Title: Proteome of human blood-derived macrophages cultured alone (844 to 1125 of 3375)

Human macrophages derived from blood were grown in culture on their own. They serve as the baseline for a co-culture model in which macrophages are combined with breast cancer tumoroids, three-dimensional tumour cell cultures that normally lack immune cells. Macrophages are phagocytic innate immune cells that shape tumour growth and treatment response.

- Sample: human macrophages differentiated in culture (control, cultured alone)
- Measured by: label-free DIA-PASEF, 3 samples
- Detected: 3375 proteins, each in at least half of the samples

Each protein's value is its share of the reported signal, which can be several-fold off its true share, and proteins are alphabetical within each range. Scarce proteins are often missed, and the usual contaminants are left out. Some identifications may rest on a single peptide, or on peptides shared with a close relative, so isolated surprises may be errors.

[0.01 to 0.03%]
- ABCE1 – ATP-binding cassette sub-family E member 1
- ABI1 – Abl interactor 1
- ABR – Active breakpoint cluster region-related protein
- ACAA2 – 3-ketoacyl-CoA thiolase, mitochondrial
- ACADS – Short-chain specific acyl-CoA dehydrogenase, mitochondrial
- ACO1 – Cytoplasmic aconitate hydratase
- ACSL3 – Fatty acid CoA ligase Acsl3
- ACSL4 – Long-chain-fatty-acid--CoA ligase 4
- ACTR1A – Alpha-centractin
- ADAR – Double-stranded RNA-specific adenosine deaminase
- AHI1 – Jouberin
- AHNAK – Neuroblast differentiation-associated protein AHNAK
- AIMP2 – Aminoacyl tRNA synthase complex-interacting multifunctional protein 2
- AK2 – Adenylate kinase 2, mitochondrial
- AK4 – Adenylate kinase 4, mitochondrial
- ALDH16A1 – Aldehyde dehydrogenase family 16 member A1
- AMDHD2 – N-acetylglucosamine-6-phosphate deacetylase
- AMPD2 – AMP deaminase 2
- AMPD3 – AMP deaminase 3
- AP1M1 – AP-1 complex subunit mu-1
- AP1M2 – AP-1 complex subunit mu-2
- AP2B1 – AP-2 complex subunit beta
- AP2M1 – AP-2 complex subunit mu
- APOBR – Apolipoprotein B receptor
- ARAP1 – Arf-GAP with Rho-GAP domain, ANK repeat and PH domain-containing protein 1
- ASPH – Aspartyl/asparaginyl beta-hydroxylase
- ATG3 – Ubiquitin-like-conjugating enzyme ATG3
- ATP13A1 – Endoplasmic reticulum transmembrane helix translocase
- ATP1B1 – Sodium/potassium-transporting ATPase subunit beta-1
- ATP2A3 – Sarcoplasmic/endoplasmic reticulum calcium ATPase 3
- ATP6V1D – V-type proton ATPase subunit D
- ATP6V1F – V-type proton ATPase subunit F
- BAG6 – Large proline-rich protein BAG6
- BANF1 – Barrier-to-autointegration factor
- BCKDK – Branched-chain alpha-ketoacid dehydrogenase kinase
- BDH1 – D-beta-hydroxybutyrate dehydrogenase, mitochondrial
- BUB3 – Mitotic checkpoint protein BUB3
- C1QB – Complement C1q subcomponent subunit B
- C1QBP – Complement component 1 Q subcomponent-binding protein, mitochondrial
- CA2 – Carbonic anhydrase 2
- CACYBP – Calcyclin-binding protein
- CAD – Multifunctional protein CAD
- CARS2 – Probable cysteine--tRNA ligase, mitochondrial
- CCDC22 – Coiled-coil domain-containing protein 22
- CD300LF – CMRF35-like molecule 1
- CDC37 – Hsp90 co-chaperone Cdc37
- CHCHD3 – MICOS complex subunit MIC19
- CHP1 – Calcineurin B homologous protein 1
- CNPY2 – Protein canopy homolog 2
- COPZ1 – Coatomer subunit zeta-1
- CPPED1 – Serine/threonine-protein phosphatase CPPED1
- CPT1A – Carnitine O-palmitoyltransferase 1, liver isoform
- CSTB – Cystatin-B
- CTBP1 – C-terminal-binding protein 1
- CTNNA2 – Catenin alpha-2
- CTPS1 – CTP synthase 1
- CTSC – Dipeptidyl peptidase 1
- CUL4A – Cullin-4A
- CXorf38 – Uncharacterized protein CXorf38
- DARS2 – Aspartate--tRNA ligase, mitochondrial
- DCTN4 – Dynactin subunit 4
- DDX3X – ATP-dependent RNA helicase DDX3X
- DDX6 – Probable ATP-dependent RNA helicase DDX6
- DNAJC3 – DnaJ homolog subfamily C member 3
- DOCK2 – Dedicator of cytokinesis protein 2
- DOCK8 – Dedicator of cytokinesis protein 8
- DPM3 – Dolichol-phosphate mannosyltransferase subunit 3
- DPYSL2 – Dihydropyrimidinase-related protein 2
- DRG1 – Developmentally-regulated GTP-binding protein 1
- EFHD2 – EF-hand domain-containing protein D2
- EIF2B5 – Translation initiation factor eIF2B subunit epsilon
- EIF3F – Eukaryotic translation initiation factor 3 subunit F
- EIF4A3 – Eukaryotic initiation factor 4A-III
- ELAVL1 – ELAV-like protein 1
- ELMO1 – Engulfment and cell motility protein 1
- ELOB – Elongin-B
- EMC1 – ER membrane protein complex subunit 1
- EMC2 – ER membrane protein complex subunit 2
- EMC6 – ER membrane protein complex subunit 6
- ENTPD1 – Ectonucleoside triphosphate diphosphohydrolase 1
- EPB41L3 – Band 4.1-like protein 3
- ERLIN2 – Erlin-2
- ESYT2 – Extended synaptotagmin-2
- ETF1 – Eukaryotic peptide chain release factor subunit 1
- EVI5 – Ecotropic viral integration site 5 protein homolog
- FABP5 – Fatty acid-binding protein 5
- FAM120A – Constitutive coactivator of PPAR-gamma-like protein 1
- FDPS – Farnesyl pyrophosphate synthase
- FDX1 – Adrenodoxin, mitochondrial
- FDXR – NADPH:adrenodoxin oxidoreductase, mitochondrial
- FKBP15 – FK506-binding protein 15
- FKBP5 – Peptidyl-prolyl cis-trans isomerase FKBP5
- FSCN1 – Fascin
- FUBP1 – Far upstream element-binding protein 1
- FUCA2 – Plasma alpha-L-fucosidase
- GAK – Cyclin-G-associated kinase
- GALNT2 – Polypeptide N-acetylgalactosaminyltransferase 2
- GARS1 – Glycine--tRNA ligase
- GCA – Grancalcin
- GIMAP1 – GTPase IMAP family member 1
- GIT2 – ARF GTPase-activating protein GIT2
- GLB1 – Beta-galactosidase
- GLG1 – Golgi apparatus protein 1
- GMDS – GDP-mannose 4,6 dehydratase
- GMPS – GMP synthase [glutamine-hydrolyzing]
- GNAQ – Guanine nucleotide-binding protein G(q) subunit alpha
- GNPDA1 – Glucosamine-6-phosphate deaminase 1
- GSPT1 – Eukaryotic peptide chain release factor GTP-binding subunit ERF3A
- HADH – Hydroxyacyl-coenzyme A dehydrogenase, mitochondrial
- HCK – Tyrosine-protein kinase HCK
- HDAC1/HDAC2 – Histone deacetylase 1
- HDLBP – Vigilin
- HK2 – Hexokinase-2
- HLA-DMA – HLA class II histocompatibility antigen, DM alpha chain
- HLA-DQA1 – HLA class II histocompatibility antigen, DQ alpha 1 chain
- HMOX1 – Heme oxygenase 1
- HNRNPA1 – Heterogeneous nuclear ribonucleoprotein A1
- HNRNPA3 – Heterogeneous nuclear ribonucleoprotein A3
- HNRNPL – Heterogeneous nuclear ribonucleoprotein L
- HP1BP3 – Heterochromatin protein 1-binding protein 3
- HSPE1 – 10 kDa heat shock protein, mitochondrial
- ICAM3 – Intercellular adhesion molecule 3
- IER3IP1 – Immediate early response 3-interacting protein 1
- IFIT1 – Antiviral innate immune response effector IFIT1
- IFIT2 – Interferon-induced protein with tetratricopeptide repeats 2
- IL18 – Interleukin-18
- IPO5 – Importin-5
- IRGQ – Immunity-related GTPase family Q protein
- ITPR1 – Inositol 1,4,5-trisphosphate-gated calcium channel ITPR1
- ITPR2 – Inositol 1,4,5-trisphosphate-gated calcium channel ITPR2
- KHSRP – Far upstream element-binding protein 2
- LANCL1 – Glutathione S-transferase LANCL1
- LARS1 – Leucine--tRNA ligase, cytoplasmic
- LGALS1 – Galectin-1
- LILRB4 – Leukocyte immunoglobulin-like receptor subfamily B member 4
- LIMS2 – LIM and senescent cell antigen-like-containing domain protein 2
- LPXN – Leupaxin
- LRP1 – Prolow-density lipoprotein receptor-related protein 1
- LRRC47 – Leucine-rich repeat-containing protein 47
- LSS – Lanosterol synthase
- MAP2K3 – Dual specificity mitogen-activated protein kinase kinase 3
- MARS1 – Methionine--tRNA ligase, cytoplasmic
- MATR3 – Matrin-3
- MBOAT7 – Membrane-bound acylglycerophosphatidylinositol O-acyltransferase MBOAT7
- MCCC2 – Methylcrotonoyl-CoA carboxylase beta chain, mitochondrial
- MCM2 – DNA replication licensing factor MCM2
- MCM5 – DNA replication licensing factor MCM5
- MFSD1 – Lysosomal dipeptide transporter MFSD1
- MNDA – Myeloid cell nuclear differentiation antigen
- MRC1 – Macrophage mannose receptor 1
- MRPL38 – Large ribosomal subunit protein mL38
- MYO18A – Unconventional myosin-XVIIIa
- MYO1G – Unconventional myosin-Ig
- NAAA – N-acylethanolamine-hydrolyzing acid amidase
- NADK – NAD kinase
- NAGA – Alpha-N-acetylgalactosaminidase
- NCF1 – Neutrophil cytosol factor 1
- NDUFA11 – NADH dehydrogenase [ubiquinone] 1 alpha subcomplex subunit 11
- NDUFA4 – Cytochrome c oxidase subunit NDUFA4
- NDUFAF4 – NADH dehydrogenase [ubiquinone] 1 alpha subcomplex assembly factor 4
- NDUFB9 – NADH dehydrogenase [ubiquinone] 1 beta subcomplex subunit 9
- NEK9 – Serine/threonine-protein kinase Nek9
- NIBAN1 – Protein Niban 1
- NIT1 – Deaminated glutathione amidase
- NOP2 – 28S rRNA (cytosine(4447)-C(5))-methyltransferase
- NOP58 – Nucleolar protein 58
- NPL – N-acetylneuraminate lyase
- NUDT21 – Cleavage and polyadenylation specificity factor subunit 5
- NUP210 – Nuclear pore membrane glycoprotein 210
- OAS3 – 2'-5'-oligoadenylate synthase 3
- OCIAD1 – OCIA domain-containing protein 1
- OSGEP – tRNA N6-adenosine threonylcarbamoyltransferase
- P2RX7 – P2X purinoceptor 7
- PACS1 – Phosphofurin acidic cluster sorting protein 1
- PACSIN2 – Protein kinase C and casein kinase substrate in neurons protein 2
- PAIP1 – Polyadenylate-binding protein-interacting protein 1
- PAK1 – Serine/threonine-protein kinase PAK 1
- PARP12 – Protein mono-ADP-ribosyltransferase PARP12
- PARP14 – Protein mono-ADP-ribosyltransferase PARP14
- PCMT1 – Protein-L-isoaspartate(D-aspartate) O-methyltransferase
- PCYOX1 – Prenylcysteine oxidase 1
- PDXDC1 – Pyridoxal-dependent decarboxylase domain-containing protein 1
- PEBP1 – Phosphatidylethanolamine-binding protein 1
- PFN1 – Profilin-1
- PGAM5 – Serine/threonine-protein phosphatase PGAM5, mitochondrial
- PGM1 – Phosphoglucomutase-1
- PGM3 – Phosphoacetylglucosamine mutase
- PI4K2A – Phosphatidylinositol 4-kinase type 2-alpha
- PLBD1 – Phospholipase B-like 1
- PLPBP – Pyridoxal phosphate homeostasis protein
- PLSCR1 – Phospholipid scramblase 1
- PLXNB2 – Plexin-B2
- PMPCB – Mitochondrial-processing peptidase subunit beta
- PPP3CA – Protein phosphatase 3 catalytic subunit alpha
- PPP6R1 – Serine/threonine-protein phosphatase 6 regulatory subunit 1
- PRAF2 – PRA1 family protein 2
- PRDX2 – Peroxiredoxin-2
- PRKCD – Protein kinase C delta type
- PRMT1 – Protein arginine N-methyltransferase 1
- PRMT5 – Protein arginine N-methyltransferase 5
- PRPF19 – Pre-mRNA-processing factor 19
- PSEN1 – Presenilin-1
- PSMB10 – Proteasome subunit beta type-10
- PSMC6 – 26S proteasome regulatory subunit 10B
- PSMD13 – 26S proteasome non-ATPase regulatory subunit 13
- PSMD2 – 26S proteasome non-ATPase regulatory subunit 2
- PSMD3 – 26S proteasome non-ATPase regulatory subunit 3
- RAB21 – Ras-related protein Rab-21
- RAB2A – Ras-related protein Rab-2A
- RAB32 – Ras-related protein Rab-32
- RAB34 – Ras-related protein Rab-34
- RAB35 – Ras-related protein Rab-35
- RAB4B – Ras-related protein Rab-4B
- RAB5A – Ras-related protein Rab-5A
- RAC1 – Ras-related C3 botulinum toxin substrate 1
- RBBP7 – Histone-binding protein RBBP7
- RBM39 – RNA-binding protein 39
- RCC1 – Regulator of chromosome condensation
- REEP5 – Receptor expression-enhancing protein 5
- RENBP – N-acylglucosamine 2-epimerase
- RPL19 – Large ribosomal subunit protein eL19
- RPL35 – Large ribosomal subunit protein uL29
- RPS13 – Small ribosomal subunit protein uS15
- RPS2 – Small ribosomal subunit protein uS5
- RPS25 – Small ribosomal subunit protein eS25
- RUVBL2 – RuvB-like 2
- SARDH – Sarcosine dehydrogenase, mitochondrial
- SEC24C – Protein transport protein Sec24C
- SEC31A – Protein transport protein Sec31A
- SEC62 – Translocation protein SEC62
- SEPTIN2 – Septin-2
- SEPTIN9 – Septin-9
- SERPINB6 – Serpin B6
- SERPING1 – Plasma protease C1 inhibitor
- SF3A1 – Splicing factor 3A subunit 1
- SF3B2 – Splicing factor 3B subunit 2
- SIGMAR1 – Sigma non-opioid intracellular receptor 1
- SLC25A12 – Electrogenic aspartate/glutamate antiporter SLC25A12, mitochondrial
- SLC67A1 – Solute carrier family 67 member A1
- SLFN5 – Schlafen family member 5
- SMAP2 – Stromal membrane-associated protein 2
- SNRNP200 – U5 small nuclear ribonucleoprotein 200 kDa helicase
- SNX1 – Sorting nexin-1
- SNX27 – Sorting nexin-27
- SPCS3 – Signal peptidase complex subunit 3
- SPG21 – Maspardin
- SPR – Sepiapterin reductase
- SPTBN1 – Spectrin beta chain, non-erythrocytic 1
- STAT2 – Signal transducer and activator of transcription 2
- STOML2 – Stomatin-like protein 2, mitochondrial
- STX8 – Syntaxin-8
- SUCLA2 – Succinate--CoA ligase [ADP-forming] subunit beta, mitochondrial
- SUMF2 – Inactive C-alpha-formylglycine-generating enzyme 2
- TBCA – Tubulin-specific chaperone A
- THEM6 – Protein THEM6
- TK2 – Thymidine kinase 2, mitochondrial
- TMED9 – Transmembrane emp24 domain-containing protein 9
- TMEM160 – Transmembrane protein 160
- TMEM63A – Mechanosensitive cation channel TMEM63A
- TMT1B – Thiol S-methyltransferase TMT1B
- TMX3 – Protein disulfide-isomerase TMX3
- TPMT – Thiopurine S-methyltransferase
- TPP2 – Tripeptidyl-peptidase 2
- TSN – Translin
- TUBG1 – Tubulin gamma-1 chain
- TWF2 – Twinfilin-2
- TXNL1 – Thioredoxin-like protein 1
- UBE2M – NEDD8-conjugating enzyme Ubc12
- UBE2Z – Ubiquitin-conjugating enzyme E2 Z
- USP14 – Ubiquitin carboxyl-terminal hydrolase 14
- USP9X – Ubiquitin carboxyl-terminal hydrolase 9X
- UTRN – Utrophin
- VAC14 – Protein VAC14 homolog
- VAMP3 – Vesicle-associated membrane protein 3
- VAMP8 – Vesicle-associated membrane protein 8
- VPS35L – VPS35 endosomal protein-sorting factor-like
- WDR11 – WD repeat-containing protein 11
- XPNPEP1 – Xaa-Pro aminopeptidase 1
- YARS1 – Tyrosine--tRNA ligase, cytoplasmic
- YBX1 – Y-box-binding protein 1
- YWHAH – 14-3-3 protein eta
- ZC3HAV1 – Zinc finger CCCH-type antiviral protein 1